PI4KA1 Phosphatidylinositol 4-kinase alpha 1 in Arabidopsis thaliana

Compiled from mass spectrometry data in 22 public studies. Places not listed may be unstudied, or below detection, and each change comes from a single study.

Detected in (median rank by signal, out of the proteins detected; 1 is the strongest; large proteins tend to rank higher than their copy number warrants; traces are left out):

- embryo  no. 610 of 1900 (1 study)
- root  no. 2300 of 6600 (5 studies, 920 to 4100)
- whole plant  no. 2100 of 5300 (2 studies, 1100 to 3100)
- seedling  no. 2200 of 4800 (4 studies, 1100 to 3300)
- mature pollen  no. 2300 of 3700 (1 study)
- shoot  no. 2900 of 5000 (2 studies, 1500 to 4300)
- cell suspension culture  no. 3100 of 4800 (1 study)
- seed  no. 4800 of 7800 (1 study)

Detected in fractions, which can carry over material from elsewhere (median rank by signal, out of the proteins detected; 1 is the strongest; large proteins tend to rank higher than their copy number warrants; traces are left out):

- cultured cells, clathrin-coated vesicles  no. 820 of 3400 (1 study)
- root, plasma membrane  no. 1300 of 4800 (1 study)

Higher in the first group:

- imbibed (48 h) vs after-ripened seeds, monosomal fraction — seeds of Arabidopsis thaliana accession Col-0 — 2.5× (n=3)
- imbibed (48 h) vs freshly harvested seeds, polysomal fraction — seeds of Arabidopsis thaliana accession Col-0 — 3.6× (n=3)
- 72 h white light vs 0 h (etiolated) — whole seedlings of Arabidopsis thaliana Col-0 grown 3 days in the dark — 3.7× (n=3)
- 96 h white light vs 0 h (etiolated) — whole seedlings of Arabidopsis thaliana Col-0 grown 3 days in the dark — 4.6× (n=3)

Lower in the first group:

- 8 h high light vs normal light — leaves of 5-week-old Arabidopsis thaliana Col-0 plants — 2.5× (n=4)
- Cvi-0 vs Col-0, imbibed seeds, monosomal fraction — seeds of Arabidopsis thaliana accession Cvi-0 vs seeds of Arabidopsis thaliana accession Col-0 — 2.9× (n=3)
- heterozygous uS10c deletion vs wild type — 3-day-old Arabidopsis thaliana seedlings — 2.9× (n=3)
- light-grown vs dark-grown — Arabidopsis thaliana cell suspension cultures — 1.9× (n=4)
- nitrogen starvation vs control with nitrogen, in atg7 knockout — Arabidopsis thaliana plants — 1.9× (n=4)

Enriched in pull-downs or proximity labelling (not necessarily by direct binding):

- TurboID-YFP-LTI6b pull-down vs untagged rhm1-1 background — streptavidin pull-downs from biotin-treated rhm1-1 mutant seedlings expressing TurboID-YFP-LTI6b vs streptavidin pull-downs from biotin-treated rhm1-1 mutant seedlings without TurboID construct — 7.6× (n=3)

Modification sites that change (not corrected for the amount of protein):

- S268 phosphorylation (Q9SXA1): phosphite vs phosphate-starved — Arabidopsis thaliana suspension cell cultures — 5× lower (n=3)